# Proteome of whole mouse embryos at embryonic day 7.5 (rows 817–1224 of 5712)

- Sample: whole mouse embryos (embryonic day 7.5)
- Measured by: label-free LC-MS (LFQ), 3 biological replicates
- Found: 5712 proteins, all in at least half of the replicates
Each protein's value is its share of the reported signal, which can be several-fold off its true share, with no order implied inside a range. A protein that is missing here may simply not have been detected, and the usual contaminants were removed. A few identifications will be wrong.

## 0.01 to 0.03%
- 2900026A02Rik
- A2m
- Acaa1a/Acaa1b
- Acadl
- Acads
- Acat2
- Aco1
- Actbl2
- Actr1a
- Afdn
- Afg2a
- Afp
- Ahctf1
- Akap12
- Akr1a1
- Aldh9a1
- Amot
- Anapc1
- Ankrd17
- Anp32e
- Anxa6
- Ap1g1
- Ap2m1
- Aqr
- Arf4
- Arhgap1
- Arhgef2
- Arpc1a
- Atad3a
- Atp5f1d
- Atp5mk
- Atp5pf
- Atxn2l
- Bag6
- Basp1
- Bcap31
- Bclaf1
- Bop1
- Bpnt1
- Brd4
- Bysl
- C1qbp
- Capza2
- Cars1
- Ccar1
- Cdk11b
- Cdk12
- Cdk4
- Cdv3
- Celf1
- Chmp4b
- Chordc1
- Chtop
- Ciapin1
- Cit
- Ckb
- Clasp1
- Clic6
- Clns1a
- Clta
- Cluh
- Cops2
- Cops5
- Cotl1
- Cox6c
- Cox7a2
- Cpsf3
- Cpsf6
- Csnk1a1
- Csnk2a1
- Ctnnd1
- Ctsb
- Ctsd
- Ctsz
- Cul2
- Cul3
- Cul5
- Cul7
- Cyb5r3
- Cyfip1
- Dcakd
- Dcps
- Dctn1
- Dctn2
- Ddt
- Ddx20
- Ddx23
- Ddx24
- Ddx27
- Ddx39a
- Ddx42
- Ddx56
- Ddx6
- Dhx29
- Dhx30
- Dlat
- Dld
- Dnajc13
- Dnajc2
- Dnajc8
- Dnpep
- Dpysl5
- Drg2
- Dsp
- Dynll1
- Dynlrb1
- Ebna1bp2
- Echs1
- Ecpas
- Edf1
- Eif1
- Eif2b5
- Eif5
- Eif6
- Elac2
- Eloc
- Elp2
- Elp3
- Eras
- Etfb
- Ewsr1
- Fam136a
- Fam98b
- Fdps
- Ftsj3
- G6pdx
- Gatad2a
- Gcat
- Get3
- Gfm1
- Glyr1
- Gnb2
- Gnpda1
- Gpd2
- Gps1
- Grb10
- Grhpr
- Grpel1
- Gsr
- Gstp1/Gstp2
- H1-2
- Hbbt1
- Hnrnpdl
- Hnrnph2
- Hnrnph3
- Hprt1
- Hsd17b12
- Hsd17b4
- Hspa14
- Ide
- Idh1
- Idh3b
- Igf2bp2
- Ighg
- Ik
- Impa1
- Ipo11
- Itgb1
- Ivns1abp
- Kdm1a
- Kif15
- Kpna3
- Krt19
- Larp4
- Las1l
- Lgmn
- Lmnb2
- Lrpap1
- Lrrc40
- Lrrc47
- Lsm4
- Luc7l2
- Luc7l3
- Lyar
- Macroh2a2
- Mad2l1
- Manf
- Map1b
- Map1s
- Map2k1
- Marcks
- Marcksl1
- Mbl2
- Mcmbp
- Metap1
- Mix23
- Mrpl12
- Mta2
- Mtatp8
- Mtch2
- Myef2
- Myg1
- Myo1b
- Myo6
- Naa50
- Nampt
- Nap1l4
- Napa
- Ncapg
- Ncbp1
- Nckap1
- Ndufa4
- Ndufv1
- NID-2
- Nid1
- Nifk
- Nme1
- Nmral1
- Nmt1
- Noc2l
- Nol6
- Nop14
- Npc2
- Nsf
- Nt5dc2
- Nudt21
- Nudt5
- Nup107
- Nup153
- Nup160
- Nup188
- Nup214
- Nup35
- Nup37
- Nup50
- Nup62
- Nup85
- Nvl
- Nxf1
- Obsl1
- Ogdh
- Otub1
- P4ha1
- Pak2
- Pbdc1
- Pclaf
- Pdap1
- Pdcd5
- Pdhb
- Pds5a
- Pelp1
- Pepd
- Pfdn1
- Pfdn2
- Pfdn6
- Pgls
- Picalm
- Pitpnb
- Pkp4
- Plec
- Plrg1
- Pnn
- Pnp
- Polr1a
- Polr2b
- Polr2e
- Ppih
- Ppil1
- Ppp1cb
- Ppp1r7
- Ppp2r2a
- Prkar1a
- Prl3c1
- Prpf3
- Prpf31
- Prpf4
- Prpf6
- Prps1
- Psmd7
- Psme1
- Psmg1
- Pspc1
- Pum3
- Pxdn
- Pycr2
- Pygb
- Pzp
- Rab14
- Rab18
- Rab1b
- Rab2a
- Rab8a
- Rae1
- Ranbp3
- Rap1a
- Rbm17
- Rbm25
- Rbm3
- Rfc1
- Rfc2
- Rfc3
- Rfc4
- Rfc5
- Rhog
- Rnpep
- Rpa3
- Rpl7l1
- Rps29
- Rrp1
- Rrp1b
- Rrs1
- RTRAF
- Rttn
- Safb
- Samhd1
- Sap18
- Sart1
- Sart3
- Scp2
- Sdhb
- Sec23b
- Sec24c
- Sec61b
- Sec61g
- Septin2
- Septin9
- Serpinb6
- Sf3a2
- Sfxn1
- Sgpl1
- Sgta
- Sin3a
- Smarcd1
- Snrnp40
- Snrpa
- Snrpb/Snrpn
- Snrpb2
- Snrpd1
- Snx1
- Snx2
- Snx3
- Snx5
- Son
- Srp68
- Srpk1
- Stoml2
- Stt3a
- Sub1
- Sucla2
- Suclg1
- Suclg2
- Sumo1
- Supt6h
- Surf4
- Sympk
- Tbcb
- Tbl3
- Tcof1
- Tecr
- Timm13
- Timm50
- Tjp2
- Tln2
- Tnpo3
- Tomm22
- Tomm34
- Tomm40
- Tp53bp1
- Tpd52l2
- Tpm1
- Trip12
- Trmt112
- Trrap
- Tsn
- Tsr1
- Ttll12
- Ttr
- Tuba1a
- Tut7
- Txlna
- Txndc17
- Txndc5
- Tyms
- Ubap2
- Ube2c
- Ube2m
- Ube4b
- Ubfd1
- Ubqln1
- Ubr2
- Ubtf
- Uchl3/Uchl4
- Uchl5
- Uqcrfs1
- Uso1
- Usp10
- Usp14
- Usp39
- Usp7
- Utp15
- Utp18
- Utp6
- Vil1
- Wdhd1
- Wdr12
- Wdr18
- Wdr3
- Wdr43
- Wdr5
- Wdr77
- Xpnpep1
- Xpo7
- Xrcc5
- Xrn2
- Ythdf2
- Ythdf3
- Zc3h15
- Znf143